Proteome of a Xylanibacter ruminicola and Megasphaera elsdenii co-culture grown on fructose (1 to 400 of 800)

Xylanibacter ruminicola, a rumen polysaccharide degrader, and Megasphaera elsdenii, a rumen bacterium that ferments lactate and sugars to short-chain fatty acids, were grown together anaerobically in YCFA medium with fructose. Proteins were extracted from the harvested cell pellet. The work examines how the proteome of each species shifts with its community partner.

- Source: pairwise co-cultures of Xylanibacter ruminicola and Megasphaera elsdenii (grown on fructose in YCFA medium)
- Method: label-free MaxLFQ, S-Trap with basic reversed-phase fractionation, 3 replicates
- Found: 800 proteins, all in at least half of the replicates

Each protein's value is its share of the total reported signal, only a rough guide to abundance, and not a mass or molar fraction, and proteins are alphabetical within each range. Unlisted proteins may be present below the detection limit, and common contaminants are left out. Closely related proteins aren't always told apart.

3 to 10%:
Gene or accession	Description
AVO74018.1	4-hydroxybutyryl-CoA dehydratase

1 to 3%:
Gene or accession	Protein name
AVO73519.1	molecular chaperone DnaK
AVO73524.1	3-hydroxybutyryl-CoA dehydrogenase
AVO73689.1	chaperonin GroEL
AVO73690.1	co-chaperone GroES
AVO74322.1	phosphate acetyltransferase
AVO74418.1	elongation factor Tu
AVO74656.1	acetyl-CoA C-acetyltransferase
AVO74657.1	acetyl-CoA C-acetyltransferase
AVO74672.1	30S ribosomal protein S16
AVO74968.1	acyl-CoA dehydrogenase, short-chain specific
AVO75238.1	30S ribosomal protein S20
AVO75295.1	HU family DNA-binding protein
etfB	Electron transfer flavoprotein subunit beta

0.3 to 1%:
Id	Name
AVO73492.1	50S ribosomal protein L27
AVO73494.1	50S ribosomal protein L21
AVO73523.1	crotonase
AVO73554.1	cold shock domain-containing protein
AVO73558.1	PLP-dependent aminotransferase family protein
AVO73684.1	CBS domain-containing protein
AVO73717.1	IMP dehydrogenase
AVO73719.1	50S ribosomal protein L28
AVO73736.1	LL-diaminopimelate aminotransferase
AVO73846.1	FprA family A-type flavoprotein
AVO73867.1	basic amino acid ABC transporter substrate-binding protein
AVO73943.1	pyruvate:ferredoxin (flavodoxin) oxidoreductase
AVO73960.1	shikimate dehydrogenase
AVO73965.1	3-deoxy-7-phosphoheptulonate synthase
AVO74033.1	regulator
AVO74047.1	hypothetical protein C6362_03280
AVO74074.1	50S ribosomal protein L7/L12
AVO74075.1	50S ribosomal protein L10
AVO74076.1	50S ribosomal protein L1
AVO74077.1	50S ribosomal protein L11
AVO74080.1	50S ribosomal protein L33
AVO74180.1	HPr family phosphocarrier protein
AVO74197.1	hypothetical protein C6362_04165
AVO74201.1	adenylosuccinate synthase
AVO74244.1	glutaredoxin
AVO74295.1	FAD/NAD(P)-binding oxidoreductase
AVO74306.1	ferredoxin family protein
AVO74408.1	NADP-specific glutamate dehydrogenase
AVO74421.1	30S ribosomal protein S10
AVO74426.1	30S ribosomal protein S19
AVO74430.1	50S ribosomal protein L29
AVO74433.1	50S ribosomal protein L24
AVO74438.1	50S ribosomal protein L18
AVO74439.1	30S ribosomal protein S5
AVO74440.1	50S ribosomal protein L30
AVO74441.1	50S ribosomal protein L15
AVO74448.1	30S ribosomal protein S13
AVO74508.1	type I glyceraldehyde-3-phosphate dehydrogenase
AVO74512.1	triose-phosphate isomerase
AVO74533.1	4Fe-4S dicluster domain-containing protein
AVO74620.1	pyruvate:ferredoxin (flavodoxin) oxidoreductase
AVO74635.1	elongation factor P
AVO74754.1	thioesterase
AVO74805.1	trigger factor
AVO74836.1	S-layer homology domain-containing protein
AVO74847.1	50S ribosomal protein L32
AVO74905.1	50S ribosomal protein L31
AVO74910.1	ribose 5-phosphate isomerase B
AVO74962.1	SufS family cysteine desulfurase
AVO74970.1	electron transfer flavoprotein subunit alpha/FixB family protein
AVO75011.1	outer membrane insertion signal
AVO75044.1	acetate kinase
AVO75048.1	pyruvate:ferredoxin (flavodoxin) oxidoreductase
AVO75227.1	flavodoxin family protein
AVO75285.1	ribosome recycling factor
AVO75334.1	6,7-dimethyl-8-ribityllumazine synthase
AVO75468.1	DUF541 domain-containing protein
WP_014015309.1	acetyl-CoA hydrolase/transferase family protein

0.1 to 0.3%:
Gene or accession	Protein
AVO73480.1	translational GTPase TypA
AVO73486.1	hypothetical protein C6362_00120
AVO73514.1	histidine triad nucleotide-binding protein
AVO73520.1	nucleotide exchange factor GrpE
AVO73590.1	cysteine--tRNA ligase
AVO73591.1	glutamate--tRNA ligase
AVO73685.1	RidA family protein
AVO73687.1	threonine ammonia-lyase
AVO73735.1	flavodoxin
AVO73761.1	beta-ketoacyl-[acyl-carrier-protein] synthase II
AVO73763.1	acyl carrier protein
AVO73765.1	[acyl-carrier-protein] S-malonyltransferase
AVO73769.1	hypothetical protein C6362_01725
AVO73778.1	3-deoxy-8-phosphooctulonate synthase
AVO73805.1	NADH peroxidase
AVO73819.1	BREX-3 system P-loop-containing protein BrxF
AVO73821.1	lysine--tRNA ligase
AVO73822.1	transcription elongation factor GreA
AVO73840.1	RnfABCDGE type electron transport complex subunit G
AVO73842.1	electron transport complex subunit RsxC
AVO73844.1	CTP synthase
AVO73850.1	universal stress protein
AVO73865.1	basic amino acid ABC transporter substrate-binding protein
AVO73876.1	cell division protein SepF
AVO73877.1	YggS family pyridoxal phosphate-dependent enzyme
AVO73908.1	tRNA (guanosine(46)-N7)-methyltransferase TrmB
AVO73923.1	rubrerythrin family protein
AVO73961.1	chorismate synthase
AVO74010.1	flavodoxin
AVO74036.1	ATP-binding protein
AVO74046.1	GGGtGRT protein
AVO74049.1	hypothetical protein C6362_03290
AVO74086.1	phosphopyruvate hydratase
AVO74088.1	4-hydroxybutyrate CoA-transferase
AVO74089.1	elongation factor G
AVO74101.1	butyryl-CoA:acetate CoA-transferase
AVO74125.1	desulfoferrodoxin
AVO74127.1	crotonase
AVO74144.1	flagellar motor protein MotB
AVO74149.1	hypothetical protein C6362_03915
AVO74167.1	50S ribosomal protein L34
AVO74181.1	phosphoenolpyruvate--protein phosphotransferase
AVO74195.1	copper-translocating P-type ATPase
AVO74232.1	30S ribosomal protein S6
AVO74234.1	30S ribosomal protein S18
AVO74243.1	dinitrogenase iron-molybdenum cofactor biosynthesis protein
AVO74287.1	pyruvate kinase
AVO74290.1	hydroxylamine reductase
AVO74291.1	peptidylprolyl isomerase
AVO74296.1	NAD(P)/FAD-dependent oxidoreductase
AVO74297.1	DUF1667 domain-containing protein
AVO74300.1	lactate utilization protein C
AVO74301.1	(Fe-S)-binding protein
AVO74305.1	FAD-dependent oxidoreductase
AVO74340.1	thioredoxin
AVO74384.1	50S ribosomal protein L9
AVO74387.1	elongation factor Tu
AVO74412.1	DNA-directed RNA polymerase subunit beta
AVO74413.1	DNA-directed RNA polymerase subunit beta'
AVO74415.1	30S ribosomal protein S12
AVO74416.1	30S ribosomal protein S7
AVO74417.1	elongation factor G
AVO74422.1	50S ribosomal protein L3
AVO74423.1	50S ribosomal protein L4
AVO74424.1	50S ribosomal protein L23
AVO74425.1	50S ribosomal protein L2
AVO74428.1	30S ribosomal protein S3
AVO74431.1	30S ribosomal protein S17
AVO74432.1	50S ribosomal protein L14
AVO74434.1	50S ribosomal protein L5
AVO74435.1	30S ribosomal protein S14
AVO74436.1	30S ribosomal protein S8
AVO74437.1	50S ribosomal protein L6
AVO74446.1	translation initiation factor IF-1
AVO74449.1	30S ribosomal protein S11
AVO74450.1	DNA-directed RNA polymerase subunit alpha
AVO74451.1	50S ribosomal protein L17
AVO74489.1	dihydroorotase
AVO74509.1	2,3-bisphosphoglycerate-independent phosphoglycerate mutase
AVO74511.1	phosphoglycerate kinase
AVO74537.1	dihydroxyacetone kinase subunit DhaK
AVO74566.1	transketolase
AVO74582.1	bifunctional 4-hydroxy-3-methylbut-2-enyl diphosphate reductase/30S ribosomal protein S1
AVO74625.1	30S ribosomal protein S4
AVO74648.1	4-hydroxy-tetrahydrodipicolinate reductase
AVO74661.1	50S ribosomal protein L35
AVO74678.1	YebC/PmpR family DNA-binding transcriptional regulator
AVO74691.1	acetyl-CoA carboxylase biotin carboxyl carrier protein subunit
AVO74761.1	hypothetical protein C6362_07375
AVO74792.1	cell division protein FtsZ
AVO74884.1	FAD-binding oxidoreductase
AVO74902.1	anaerobic ribonucleoside-triphosphate reductase activating protein
AVO74907.1	peptide chain release factor 1
AVO74917.1	30S ribosomal protein S9
AVO74959.1	Fe-S cluster assembly ATPase SufC
AVO74960.1	Fe-S cluster assembly protein SufB
AVO74961.1	SufD family Fe-S cluster assembly protein
AVO74977.1	YhcH/YjgK/YiaL family protein
AVO74986.1	rRNA maturation RNase YbeY
AVO75000.1	aspartate kinase
AVO75013.1	ribosome-associated translation inhibitor RaiA
AVO75038.1	hypothetical protein C6362_08905
AVO75064.1	polyribonucleotide nucleotidyltransferase
AVO75065.1	deoxyuridine 5'-triphosphate nucleotidohydrolase
AVO75094.1	ATP-dependent chaperone ClpB
AVO75102.1	electron transfer flavoprotein beta subunit/FixA family protein
AVO75177.1	30S ribosomal protein S21
AVO75178.1	GatB/YqeY domain-containing protein
AVO75184.1	PFL family protein
AVO75186.1	UDP-N-acetylglucosamine 2-epimerase (non-hydrolyzing)
AVO75196.1	F0F1 ATP synthase subunit epsilon
AVO75202.1	manganese-dependent inorganic pyrophosphatase
AVO75253.1	formate--tetrahydrofolate ligase
AVO75265.1	FAA hydrolase family protein
AVO75282.1	30S ribosomal protein S2
AVO75283.1	translation elongation factor Ts
AVO75292.1	proline--tRNA ligase
AVO75324.1	peptide deformylase
AVO75331.1	ribulose-phosphate 3-epimerase
AVO75348.1	adenosylhomocysteinase
AVO75436.1	phosphoribosylamine--glycine ligase
AVO75593.1	glycerol kinase
CCC72305.1	ostA-like protein
CCC73906.1	putative uncharacterized protein
WP_014015631.1	iron-containing alcohol dehydrogenase family protein
WP_014015651.1	TIGR03905 family TSCPD domain-containing protein
WP_014016681.1	amidohydrolase
WP_014017159.1	aminotransferase class I/II-fold pyridoxal phosphate-dependent enzyme

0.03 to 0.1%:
Id	Protein	Organism
AVO73495.1	hydrogenase	Megasphaera elsdenii
AVO73505.1	ferrous iron transport protein B	Megasphaera elsdenii
AVO73506.1	ferrous iron transport protein A	Megasphaera elsdenii
AVO73509.1	hypothetical protein C6362_00250	Megasphaera elsdenii
AVO73518.1	molecular chaperone DnaJ	Megasphaera elsdenii
AVO73525.1	carbohydrate kinase	Megasphaera elsdenii
AVO73563.1	30S ribosome-binding factor RbfA	Megasphaera elsdenii
AVO73564.1	translation initiation factor IF-2	Megasphaera elsdenii
AVO73567.1	transcription termination/antitermination protein NusA	Megasphaera elsdenii
AVO73568.1	ribosome maturation factor RimP	Megasphaera elsdenii
AVO73588.1	23S rRNA (guanosine(2251)-2'-O)-methyltransferase RlmB	Megasphaera elsdenii
AVO73602.1	type III-A CRISPR-associated RAMP protein Csm3	Megasphaera elsdenii
AVO73614.1	ATP-dependent Clp protease ATP-binding subunit	Megasphaera elsdenii
AVO73621.1	alpha-hydroxy-acid oxidizing enzyme	Megasphaera elsdenii
AVO73670.1	L-lactate dehydrogenase	Megasphaera elsdenii
AVO73710.1	nitroreductase family protein	Megasphaera elsdenii
AVO73725.1	phosphoenolpyruvate synthase	Megasphaera elsdenii
AVO73727.1	CoA transferase subunit B	Megasphaera elsdenii
AVO73728.1	CoA transferase subunit A	Megasphaera elsdenii
AVO73737.1	redox-regulated ATPase YchF	Megasphaera elsdenii
AVO73757.1	acyl-CoA dehydrogenase	Megasphaera elsdenii
AVO73764.1	3-oxoacyl-[acyl-carrier-protein] reductase	Megasphaera elsdenii
AVO73786.1	3-hydroxyacyl-[acyl-carrier-protein] dehydratase FabZ	Megasphaera elsdenii
AVO73788.1	argininosuccinate lyase	Megasphaera elsdenii
AVO73789.1	argininosuccinate synthase	Megasphaera elsdenii
AVO73804.1	hypothetical protein C6362_01915	Megasphaera elsdenii
AVO73826.1	hypoxanthine phosphoribosyltransferase	Megasphaera elsdenii
AVO73829.1	RNA-binding protein S1	Megasphaera elsdenii
AVO73835.1	Lrp/AsnC family transcriptional regulator	Megasphaera elsdenii
AVO73845.1	arginine--tRNA ligase	Megasphaera elsdenii
AVO73852.1	polyamine aminopropyltransferase	Megasphaera elsdenii
AVO73854.1	universal stress protein	Megasphaera elsdenii
AVO73863.1	thiamine-binding protein	Megasphaera elsdenii
AVO73868.1	hypothetical protein C6362_02285	Megasphaera elsdenii
AVO73883.1	UDP-glucose 4-epimerase GalE	Megasphaera elsdenii
AVO73884.1	glucose-6-phosphate isomerase	Megasphaera elsdenii
AVO73917.1	ATP phosphoribosyltransferase	Megasphaera elsdenii
AVO73925.1	D-alanyl-D-alanine carboxypeptidase	Megasphaera elsdenii
AVO73946.1	desulfoferrodoxin	Megasphaera elsdenii
AVO73949.1	ribose-phosphate pyrophosphokinase	Megasphaera elsdenii
AVO73959.1	shikimate kinase	Megasphaera elsdenii
AVO73963.1	3-dehydroquinate synthase	Megasphaera elsdenii
AVO74002.1	thiazole synthase	Megasphaera elsdenii
AVO74004.1	thiamine phosphate synthase	Megasphaera elsdenii
AVO74007.1	lactate utilization protein	Megasphaera elsdenii
AVO74011.1	PTS glucose transporter subunit IIA	Megasphaera elsdenii
AVO74014.1	glycerol dehydrogenase	Megasphaera elsdenii
AVO74021.1	acyl carrier protein	Megasphaera elsdenii
AVO74031.1	serine dehydratase subunit alpha family protein	Megasphaera elsdenii
AVO74050.1	hypothetical protein C6362_03295	Megasphaera elsdenii
AVO74061.1	methionine--tRNA ligase	Megasphaera elsdenii
AVO74069.1	pyridoxamine kinase	Megasphaera elsdenii
AVO74078.1	transcription termination/antitermination protein NusG	Megasphaera elsdenii
AVO74091.1	aminopeptidase	Megasphaera elsdenii
AVO74114.1	hydrogenase expression/formation protein HypE	Megasphaera elsdenii
AVO74116.1	HypC/HybG/HupF family hydrogenase formation chaperone	Megasphaera elsdenii
AVO74121.1	iron-only hydrogenase system regulator	Megasphaera elsdenii
AVO74130.1	cobalt chelatase	Megasphaera elsdenii
AVO74131.1	ferritin	Megasphaera elsdenii
AVO74142.1	YbaB/EbfC family nucleoid-associated protein	Megasphaera elsdenii
AVO74156.1	NAD-dependent isocitrate dehydrogenase	Megasphaera elsdenii
AVO74171.1	protein jag	Megasphaera elsdenii
AVO74175.1	D-alanyl-D-alanine carboxypeptidase	Megasphaera elsdenii
AVO74178.1	1-phosphofructokinase	Megasphaera elsdenii
AVO74182.1	basic amino acid ABC transporter substrate-binding protein	Megasphaera elsdenii
AVO74222.1	molecular chaperone Hsp90	Megasphaera elsdenii
AVO74225.1	oligopeptide transporter, OPT family	Megasphaera elsdenii
AVO74226.1	beta-Ala-His dipeptidase	Megasphaera elsdenii
AVO74230.1	xanthine phosphoribosyltransferase	Megasphaera elsdenii
AVO74231.1	phosphoribosylformylglycinamidine synthase	Megasphaera elsdenii
AVO74233.1	single-stranded DNA-binding protein	Megasphaera elsdenii
AVO74238.1	D-cysteine desulfhydrase family protein	Megasphaera elsdenii
AVO74248.1	branched-chain amino acid aminotransferase	Megasphaera elsdenii
AVO74251.1	hypothetical protein C6362_04445	Megasphaera elsdenii
AVO74289.1	hypothetical protein C6362_04670	Megasphaera elsdenii
AVO74298.1	cysteine synthase A	Megasphaera elsdenii
AVO74307.1	MBL fold metallo-hydrolase	Megasphaera elsdenii
AVO74318.1	carbon starvation protein A	Megasphaera elsdenii
AVO74338.1	adenylosuccinate lyase	Megasphaera elsdenii
AVO74377.1	diguanylate cyclase	Megasphaera elsdenii
AVO74379.1	bifunctional hydroxymethylpyrimidine kinase/phosphomethylpyrimidine kinase	Megasphaera elsdenii
AVO74380.1	hypothetical protein C6362_05210	Megasphaera elsdenii
AVO74381.1	RNase J family beta-CASP ribonuclease	Megasphaera elsdenii
AVO74414.1	50S ribosomal protein L7ae-like protein	Megasphaera elsdenii
AVO74427.1	50S ribosomal protein L22	Megasphaera elsdenii
AVO74429.1	50S ribosomal protein L16	Megasphaera elsdenii
AVO74443.1	adenylate kinase	Megasphaera elsdenii
AVO74444.1	type I methionyl aminopeptidase	Megasphaera elsdenii
AVO74447.1	50S ribosomal protein L36	Megasphaera elsdenii
AVO74457.1	polysaccharide export protein	Megasphaera elsdenii
AVO74484.1	orotidine-5'-phosphate decarboxylase	Megasphaera elsdenii
AVO74485.1	orotate phosphoribosyltransferase	Megasphaera elsdenii
AVO74488.1	aspartate carbamoyltransferase catalytic subunit	Megasphaera elsdenii
AVO74490.1	carbamoyl-phosphate synthase small subunit	Megasphaera elsdenii
AVO74516.1	PTS sugar transporter subunit IIA	Megasphaera elsdenii
AVO74522.1	Rrf2 family transcriptional regulator	Megasphaera elsdenii
AVO74538.1	dihydroxyacetone kinase subunit L	Megasphaera elsdenii
AVO74545.1	serine--tRNA ligase	Megasphaera elsdenii
AVO74547.1	UDP-N-acetylglucosamine 1-carboxyvinyltransferase	Megasphaera elsdenii
AVO74554.1	TolC family protein	Megasphaera elsdenii
AVO74558.1	DNA-binding protein	Megasphaera elsdenii
AVO74564.1	toxic anion resistance protein	Megasphaera elsdenii
AVO74573.1	recombinase RecA	Megasphaera elsdenii
AVO74587.1		Megasphaera elsdenii
AVO74593.1	ACT domain-containing protein	Megasphaera elsdenii
AVO74597.1	valine--tRNA ligase	Megasphaera elsdenii
AVO74604.1	amino acid-binding protein	Megasphaera elsdenii
AVO74623.1	N-acetyltransferase	Megasphaera elsdenii
AVO74638.1	transcription antitermination factor NusB	Megasphaera elsdenii
AVO74646.1	arginine repressor	Megasphaera elsdenii
AVO74649.1	aspartate-semialdehyde dehydrogenase	Megasphaera elsdenii
AVO74650.1	4-hydroxy-tetrahydrodipicolinate synthase	Megasphaera elsdenii
AVO74660.1	translation initiation factor IF-3	Megasphaera elsdenii
AVO74662.1	50S ribosomal protein L20	Megasphaera elsdenii
AVO74664.1	pyridoxal phosphate-dependent aminotransferase	Megasphaera elsdenii
AVO74668.1	phosphoribosylaminoimidazolecarboxamide formyltransferase	Megasphaera elsdenii
AVO74674.1	16S rRNA processing protein RimM	Megasphaera elsdenii
AVO74756.1	acetolactate synthase large subunit	Megasphaera elsdenii
AVO74768.1	DNA-binding response regulator	Megasphaera elsdenii
AVO74773.1	purine-nucleoside phosphorylase	Megasphaera elsdenii
AVO74790.1	D-alanine--D-alanine ligase	Megasphaera elsdenii
AVO74803.1	phenylalanine--tRNA ligase subunit alpha	Megasphaera elsdenii
AVO74806.1	ATP-dependent Clp endopeptidase, proteolytic subunit ClpP	Megasphaera elsdenii
AVO74807.1	ATP-dependent Clp protease ATP-binding subunit ClpX	Megasphaera elsdenii
AVO74813.1	alanine--tRNA ligase	Megasphaera elsdenii
AVO74814.1	IreB family regulatory phosphoprotein	Megasphaera elsdenii
AVO74837.1	S-layer homology domain-containing protein	Megasphaera elsdenii
AVO74866.1	tRNA preQ1(34) S-adenosylmethionine ribosyltransferase-isomerase QueA	Megasphaera elsdenii
AVO74874.1	diaminopimelate decarboxylase	Megasphaera elsdenii
AVO74876.1	transcription repressor NadR	Megasphaera elsdenii
AVO74894.1	transcriptional repressor	Megasphaera elsdenii
AVO74911.1	uracil phosphoribosyltransferase	Megasphaera elsdenii
AVO74916.1	50S ribosomal protein L13	Megasphaera elsdenii
AVO74926.1	NAD-dependent protein deacylase	Megasphaera elsdenii
AVO74929.1	isoleucine--tRNA ligase	Megasphaera elsdenii
AVO74940.1	NADP-dependent malic enzyme	Megasphaera elsdenii
AVO74941.1	glycerophosphodiester phosphodiesterase	Megasphaera elsdenii
AVO74953.1	DUF3298 domain-containing protein	Megasphaera elsdenii
AVO74963.1	SUF system NifU family Fe-S cluster assembly protein	Megasphaera elsdenii
AVO74966.1	leucine--tRNA ligase	Megasphaera elsdenii
AVO74971.1	threonine--tRNA ligase	Megasphaera elsdenii
AVO74976.1	signal recognition particle-docking protein FtsY	Megasphaera elsdenii
AVO74981.1	efflux RND transporter periplasmic adaptor subunit	Megasphaera elsdenii
AVO75024.1	ribosome assembly RNA-binding protein YhbY	Megasphaera elsdenii
AVO75026.1	glutamate-5-semialdehyde dehydrogenase	Megasphaera elsdenii
AVO75028.1	HD domain-containing protein	Megasphaera elsdenii
AVO75034.1	CBS domain-containing protein	Megasphaera elsdenii
AVO75053.1	MBL fold metallo-hydrolase	Megasphaera elsdenii
AVO75058.1	aspartate--tRNA ligase	Megasphaera elsdenii
AVO75062.1	dihydrolipoamide dehydrogenase	Megasphaera elsdenii
AVO75063.1	30S ribosomal protein S15	Megasphaera elsdenii
AVO75099.1	type I-C CRISPR-associated protein Cas7/Csd2	Megasphaera elsdenii
AVO75116.1	glucose-1-phosphate adenylyltransferase	Megasphaera elsdenii
AVO75182.1	alpha-D-glucose phosphate-specific phosphoglucomutase	Megasphaera elsdenii
AVO75183.1	ACT domain-containing protein	Megasphaera elsdenii
AVO75193.1	F0F1 ATP synthase subunit alpha	Megasphaera elsdenii
AVO75195.1	F0F1 ATP synthase subunit beta	Megasphaera elsdenii
AVO75199.1	hypothetical protein C6362_09745	Megasphaera elsdenii
AVO75220.1	amino acid ABC transporter ATP-binding protein	Megasphaera elsdenii
AVO75221.1	glutamate-1-semialdehyde-2,1-aminomutase	Megasphaera elsdenii
AVO75233.1	dihydroorotate dehydrogenase	Megasphaera elsdenii
AVO75236.1	aminopeptidase	Megasphaera elsdenii
AVO75241.1	RNA polymerase sigma factor RpoD	Megasphaera elsdenii
AVO75284.1	UMP kinase	Megasphaera elsdenii
AVO75304.1	F420-0:Gamma-glutamyl ligase	Megasphaera elsdenii
AVO75305.1	XTP/dITP diphosphatase	Megasphaera elsdenii
AVO75320.1	bifunctional phosphopantothenoylcysteine decarboxylase/phosphopantothenate--cysteine ligase CoaBC	Megasphaera elsdenii
AVO75322.1	methionine adenosyltransferase	Megasphaera elsdenii
AVO75326.1	16S rRNA (cytosine(967)-C(5))-methyltransferase RsmB	Megasphaera elsdenii
AVO75345.1	Hsp33 family molecular chaperone HslO	Megasphaera elsdenii
AVO75351.1	peptidase M48	Megasphaera elsdenii
AVO75424.1	nitroreductase	Megasphaera elsdenii
AVO75425.1	hypothetical protein C6362_10990	Megasphaera elsdenii
AVO75433.1	VWA domain-containing protein	Megasphaera elsdenii
AVO75437.1	IMP cyclohydrolase	Megasphaera elsdenii
AVO75438.1	phosphoribosylglycinamide formyltransferase	Megasphaera elsdenii
AVO75439.1	phosphoribosylformylglycinamidine cyclo-ligase	Megasphaera elsdenii
AVO75441.1	5-(carboxyamino)imidazole ribonucleotide mutase	Megasphaera elsdenii
AVO75467.1	phosphomethylpyrimidine synthase ThiC	Megasphaera elsdenii
AVO75469.1	phosphoribosylaminoimidazolesuccinocarboxamide synthase	Megasphaera elsdenii
AVO75479.1	threonine synthase	Megasphaera elsdenii
AVO75485.1	glutamine--tRNA ligase/YqeY domain fusion protein	Megasphaera elsdenii
AVO75487.1	Asp-tRNA(Asn)/Glu-tRNA(Gln) amidotransferase subunit GatB	Megasphaera elsdenii
AVO75489.1	Asp-tRNA(Asn)/Glu-tRNA(Gln) amidotransferase subunit GatC	Megasphaera elsdenii
AVO75531.1	ATP-dependent protease subunit HslV	Megasphaera elsdenii
AVO75553.1	outer membrane insertion signal	Megasphaera elsdenii
AVO75565.1	XRE family transcriptional regulator	Megasphaera elsdenii
AVO75600.1	capsule assembly Wzi family protein	Megasphaera elsdenii
axeA1	Acetylxylan esterase	Xylanibacter ruminicola
CCC72292.1	oxidoreductase	Megasphaera elsdenii
CCC72413.1	putative septum site-determining protein divIVA	Megasphaera elsdenii
CCC72580.1	serine transporter	Megasphaera elsdenii
CCC74056.1	phosphoglucomutase/phosphomannomutase family protein	Megasphaera elsdenii
CCC74279.1	putative uncharacterized protein	Megasphaera elsdenii
WP_014015659.1	NADH:flavin oxidoreductase	Megasphaera elsdenii
WP_014015875.1	outer membrane protein assembly factor	Megasphaera elsdenii
WP_014016113.1	HAD family hydrolase	Megasphaera elsdenii
WP_014016352.1	YlxR family protein	Megasphaera elsdenii
WP_014016428.1	aminotransferase class I/II-fold pyridoxal phosphate-dependent enzyme	Megasphaera elsdenii
WP_014016597.1	NADH:flavin oxidoreductase	Megasphaera elsdenii

Nearly all highly ranked proteins come from M. elsdenii. At the top are enzymes of its acyl-CoA chain-elongation route to butyrate and longer acids: 4-hydroxybutyryl-CoA dehydratase, short-chain acyl-CoA dehydrogenase, electron transfer flavoprotein, acetyl-CoA acetyltransferases, 3-hydroxybutyryl-CoA dehydrogenase and crotonase. Ribosomal proteins, elongation factor Tu and chaperones make up much of the rest.